== Chlorocebus sabaeus UTP4 UTP4 small subunit processome component ==

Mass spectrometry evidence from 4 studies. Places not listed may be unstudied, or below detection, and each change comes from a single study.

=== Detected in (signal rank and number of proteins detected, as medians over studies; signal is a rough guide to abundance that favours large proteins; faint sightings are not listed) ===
• COS-7 cells: no. 2100 of 7900 (1 study)
• Vero E6 cells: no. 2200 of 5100 (2 studies, 2100 to 2300)
• Vero E6 cells (Chlorocebus sabaeus with Severe acute respiratory syndrome coronavirus 2): no. 2300 of 4400 (3 studies, 1900 to 2500)